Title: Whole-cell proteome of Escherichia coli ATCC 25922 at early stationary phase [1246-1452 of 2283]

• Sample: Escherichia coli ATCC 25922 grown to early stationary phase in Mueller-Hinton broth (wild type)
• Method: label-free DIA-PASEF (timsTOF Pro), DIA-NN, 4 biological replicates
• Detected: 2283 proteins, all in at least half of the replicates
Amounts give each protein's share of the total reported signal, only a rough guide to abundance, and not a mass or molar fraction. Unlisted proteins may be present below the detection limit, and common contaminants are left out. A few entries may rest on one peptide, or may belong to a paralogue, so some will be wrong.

rank,gene,name,share (ppm)
1246,ygeY,Uncharacterized protein YgeY,77
1247,prfA,Peptide chain release factor RF1,76
1248,ilvD,Dihydroxy-acid dehydratase,76
1249,ldcA,Murein tetrapeptide carboxypeptidase,76
1250,yejB,Inner membrane ABC transporter permease protein YejB,76
1251,yicH,AsmA family protein YicH,76
1252,hycF,Formate hydrogenlyase subunit 6,76
1253,hypA,Hydrogenase maturation factor HypA,76
1254,dhaM,"PEP-dependent dihydroxyacetone kinase, phosphoryl donor subunit DhaM",75
1255,menF,Isochorismate synthase MenF,75
1256,yfjD,UPF0053 inner membrane protein YfjD,75
1257,yheS,Probable ATP-binding protein YheS,75
1258,ybjS,Uncharacterized protein YbjS,75
1259,rstA,Transcriptional regulatory protein RstA,75
1260,lptG,Lipopolysaccharide export system permease protein LptG,74
1261,gppA,"Guanosine-5'-triphosphate,3'-diphosphate pyrophosphatase",74
1262,rna,Ribonuclease I,74
1263,tcdA,tRNA threonylcarbamoyladenosine dehydratase,74
1264,yqjE,Inner membrane protein YqjE,74
1265,yiaD,Probable lipoprotein YiaD,74
1266,yccF,Inner membrane protein YccF,74
1267,ydhR,Putative monooxygenase YdhR,74
1268,hisA,1-(5-phosphoribosyl)-5-[(5-phosphoribosylamino)methylideneamino] imidazole-4-carboxamide isomerase,74
1269,yjjX,Inosine/xanthosine triphosphatase,74
1270,cheA,Chemotaxis protein CheA,73
1271,osmY,Osmotically-inducible protein Y,73
1272,gntR,HTH-type transcriptional regulator GntR,73
1273,yhaJ,Probable HTH-type transcriptional regulator YhaJ,73
1274,rpmF,Large ribosomal subunit protein bL32,73
1275,yddM,Uncharacterized HTH-type transcriptional regulator YddM,73
1276,flgH,Flagellar L-ring protein,73
1277,metJ,Met repressor,73
1278,yibT,Uncharacterized protein YibT,72
1279,hycH,Formate hydrogenlyase maturation protein HycH,72
1280,tdk,Thymidine kinase,72
1281,pabA,Aminodeoxychorismate synthase component 2,72
1282,narG,Respiratory nitrate reductase 1 alpha chain,72
1283,gltD,Glutamate synthase [NADPH] small chain,72
1284,sapA,Probable ABC transporter periplasmic-binding protein SapA,72
1285,ygiB,UPF0441 protein YgiB,72
1286,ompT,Protease 7,71
1287,ydhQ,Protein YdhQ,71
1288,rapZ,RNase adapter protein RapZ,71
1289,yejL,UPF0352 protein YejL,71
1290,ykgF,Uncharacterized electron transport protein YkgF,71
1291,yihD,Protein YihD,71
1292,rlmN,Dual-specificity RNA methyltransferase RlmN,70
1293,asmA,Protein AsmA,70
1294,mak,Fructokinase,70
1295,speC,Constitutive ornithine decarboxylase,70
1296,dppA,Dipeptide-binding protein,70
1297,trkA,Trk system potassium uptake protein TrkA,70
1298,tatA,Sec-independent protein translocase protein TatA,70
1299,srlE,PTS system glucitol/sorbitol-specific EIIB component,69
1300,srlB,PTS system glucitol/sorbitol-specific EIIA component,69
1301,nanE,Putative N-acetylmannosamine-6-phosphate 2-epimerase,69
1302,pdhR,Pyruvate dehydrogenase complex repressor,69
1303,rpoE,ECF RNA polymerase sigma-E factor,69
1304,gatR,Putative galactitol utilization operon repressor,69
1305,cmoA,Carboxy-S-adenosyl-L-methionine synthase,68
1306,ftsN,Cell division protein FtsN,68
1307,yjcE,Uncharacterized Na(+)/H(+) exchanger YjcE,68
1308,queC,7-cyano-7-deazaguanine synthase,68
1309,bcsE,Cyclic di-GMP binding protein BcsE,68
1310,yceI,Protein YceI,68
1311,uspD,Universal stress protein D,67
1312,ytfB,Cell division protein YtfB,67
1313,cobB,NAD-dependent protein deacylase,67
1314,holA,DNA polymerase III subunit delta,67
1315,znuA,High-affinity zinc uptake system protein ZnuA,67
1316,yaiW,Uncharacterized protein YaiW,67
1317,rpoS,RNA polymerase sigma factor RpoS,66
1318,truA,tRNA pseudouridine synthase A,66
1319,nanK,N-acetylmannosamine kinase,66
1320,yfaY,NMN amidohydrolase-like protein YfaY,66
1321,dedD,Cell division protein DedD,66
1322,ytfJ,Uncharacterized protein YtfJ,66
1323,trmL,tRNA (cytidine(34)-2'-O)-methyltransferase,66
1324,rlmC,23S rRNA (uracil(747)-C(5))-methyltransferase RlmC,66
1325,ybaL,Putative cation/proton antiporter YbaL,65
1326,cdaR,Carbohydrate diacid regulator,65
1327,adhP,"Alcohol dehydrogenase, propanol-preferring",65
1328,napA,Periplasmic nitrate reductase,65
1329,kdpD,Sensor protein KdpD,65
1330,wzzE,ECA polysaccharide chain length modulation protein,65
1331,yjhP,Uncharacterized protein YjhP,65
1332,ccmH,Cytochrome c-type biogenesis protein CcmH,65
1333,prmA,Ribosomal protein L11 methyltransferase,65
1334,sufS,Cysteine desulfurase,65
1335,patZ,Peptidyl-lysine N-acetyltransferase PatZ,64
1336,ansA,L-asparaginase 1,64
1337,xdhA,Putative xanthine dehydrogenase molybdenum-binding subunit XdhA,64
1338,yieP,Uncharacterized HTH-type transcriptional regulator YieP,64
1339,ptsP,Phosphoenolpyruvate-dependent phosphotransferase system,64
1340,pgsA,CDP-diacylglycerol--glycerol-3-phosphate 3-phosphatidyltransferase,64
1341,ynfD,Uncharacterized protein YnfD,64
1342,slyX,Protein SlyX,64
1343,mtfA,Mlc titration factor A,64
1344,msrC,Free methionine-R-sulfoxide reductase,64
1345,ycbZ,Putative Lon protease homolog,63
1346,ycbJ,Uncharacterized protein YcbJ,63
1347,yqgF,Putative pre-16S rRNA nuclease,63
1348,trxC,Thioredoxin 2,63
1349,tamB,Translocation and assembly module subunit TamB,63
1350,lldP,L-lactate permease,63
1351,moaD,Molybdopterin synthase sulfur carrier subunit,63
1352,ydcL,Uncharacterized lipoprotein YdcL,63
1353,tcyL,L-cystine transport system permease protein TcyL,63
1354,lolC,Lipoprotein-releasing system transmembrane protein LolC,63
1355,yhhW,"Quercetin 2,3-dioxygenase",62
1356,actP,Cation/acetate symporter ActP,62
1357,exoX,Exodeoxyribonuclease 10,62
1358,tamA,Translocation and assembly module subunit TamA,62
1359,dgt,Deoxyguanosinetriphosphate triphosphohydrolase,62
1360,ispF,"2-C-methyl-D-erythritol 2,4-cyclodiphosphate synthase",62
1361,satP,Succinate-acetate/proton symporter SatP,62
1362,mraZ,Transcriptional regulator MraZ,62
1363,glnE,Bifunctional glutamine synthetase adenylyltransferase/adenylyl-removing enzyme,61
1364,yigI,Medium/long-chain acyl-CoA thioesterase YigI,61
1365,wecE,"dTDP-4-amino-4,6-dideoxygalactose transaminase",61
1366,ydiO,Probable acyl-CoA dehydrogenase YdiO,61
1367,mltA,Membrane-bound lytic murein transglycosylase A,61
1368,yieH,6-phosphogluconate phosphatase,61
1369,rsmI,Ribosomal RNA small subunit methyltransferase I,61
1370,nnr,Bifunctional NAD(P)H-hydrate repair enzyme Nnr,60
1371,ycjF,UPF0283 membrane protein YcjF,60
1372,yccA,Modulator of FtsH protease YccA,60
1373,fkpB,FKBP-type 16 kDa peptidyl-prolyl cis-trans isomerase,60
1374,rsmG,Ribosomal RNA small subunit methyltransferase G,60
1375,rlmB,23S rRNA (guanosine-2'-O-)-methyltransferase RlmB,60
1376,gsk,Guanosine-inosine kinase,60
1377,ydhV,Uncharacterized oxidoreductase YdhV,60
1378,speD,S-adenosylmethionine decarboxylase proenzyme,59
1379,ispA,Farnesyl diphosphate synthase,59
1380,yhdE,dTTP/UTP pyrophosphatase,59
1381,yqcA,Flavodoxin YqcA,59
1382,mdoH,Glucans biosynthesis glucosyltransferase H,59
1383,iaaA,Isoaspartyl peptidase,59
1384,fepC,Ferric enterobactin transport ATP-binding protein FepC,59
1385,proP,Proline/betaine transporter,59
1386,elaB,Protein ElaB,59
1387,dmsB,Anaerobic dimethyl sulfoxide reductase chain B,59
1388,yidR,Uncharacterized protein YidR,59
1389,mglC,Galactose/methyl galactoside import permease protein MglC,58
1390,ilvA,L-threonine dehydratase biosynthetic IlvA,58
1391,ubiB,Probable protein kinase UbiB,58
1392,fdoI,"Formate dehydrogenase, cytochrome b556(fdo) subunit",58
1393,yejA,Uncharacterized protein YejA,58
1394,xylA,Xylose isomerase,58
1395,oppB,Oligopeptide transport system permease protein OppB,57
1396,ubiI,2-octaprenylphenol hydroxylase,57
1397,nuoN,NADH-quinone oxidoreductase subunit N,57
1398,cdh,CDP-diacylglycerol pyrophosphatase,57
1399,ugpQ,"Glycerophosphodiester phosphodiesterase, cytoplasmic",57
1400,cedA,Cell division activator CedA,57
1401,fadE,Acyl-coenzyme A dehydrogenase,57
1402,yafC,Uncharacterized HTH-type transcriptional regulator YafC,57
1403,yqhA,UPF0114 protein YqhA,57
1404,hypD,Hydrogenase maturation factor HypD,57
1405,mscL,Large-conductance mechanosensitive channel,56
1406,yfeC,Uncharacterized protein YfeC,56
1407,cydC,Glutathione/L-cysteine transport system ATP-binding/permease protein CydC,56
1408,cysA,Sulfate/thiosulfate import ATP-binding protein CysA,56
1409,yheO,Uncharacterized protein YheO,56
1410,queE,7-carboxy-7-deazaguanine synthase,56
1411,ypfJ,Uncharacterized protein YpfJ,56
1412,atpB,ATP synthase subunit a,56
1413,yigL,Pyridoxal phosphate phosphatase YigL,56
1414,rlmE,Ribosomal RNA large subunit methyltransferase E,56
1415,cytR,HTH-type transcriptional repressor CytR,56
1416,radA,DNA repair protein RadA,56
1417,ybhA,Pyridoxal phosphate phosphatase YbhA,56
1418,ygfX,Inner membrane protein YgfX,56
1419,creA,Protein CreA,56
1420,cheZ,Protein phosphatase CheZ,56
1421,ubiF,3-demethoxyubiquinol 3-hydroxylase,55
1422,slp,Outer membrane protein Slp,55
1423,mdtK,Multidrug resistance protein MdtK,55
1424,rspA,Starvation-sensing protein RspA,55
1425,hyfG,Hydrogenase-4 component G,54
1426,btsR,Transcriptional regulatory protein BtsR,54
1427,glcC,Glc operon transcriptional activator,54
1428,rspR,HTH-type transcriptional repressor RspR,54
1429,fadL,Long-chain fatty acid transport protein,54
1430,menD,2-succinyl-5-enolpyruvyl-6-hydroxy-3-cyclohexene-1-carboxylate synthase,54
1431,mltG,Endolytic murein transglycosylase,54
1432,yobA,Protein YobA,54
1433,ycgL,Protein YcgL,54
1434,uacR,Putative uric acid sigma-54-dependent transcriptional regulator UacR,54
1435,yrdA,Protein YrdA,54
1436,ulaD,3-keto-L-gulonate-6-phosphate decarboxylase UlaD,53
1437,fsaA,Fructose-6-phosphate aldolase 1,53
1438,betT,High-affinity choline transport protein,53
1439,sdaB,L-serine dehydratase 2,53
1440,thiF,Sulfur carrier protein ThiS adenylyltransferase,53
1441,metC,Cystathionine beta-lyase MetC,53
1442,yqeF,Probable acetyl-CoA acetyltransferase,53
1443,rlmF,Ribosomal RNA large subunit methyltransferase F,53
1444,hybB,Probable Ni/Fe-hydrogenase 2 b-type cytochrome subunit,52
1445,kup,Low affinity potassium transport system protein Kup,52
1446,ymgD,Uncharacterized protein YmgD,52
1447,pcm,Protein-L-isoaspartate O-methyltransferase,52
1448,iclR,Transcriptional repressor IclR,52
1449,ybbJ,Inner membrane protein YbbJ,52
1450,ypeA,Acetyltransferase YpeA,52
1451,sbp,Sulfate-binding protein,52
1452,csiE,Stationary phase-inducible protein CsiE,52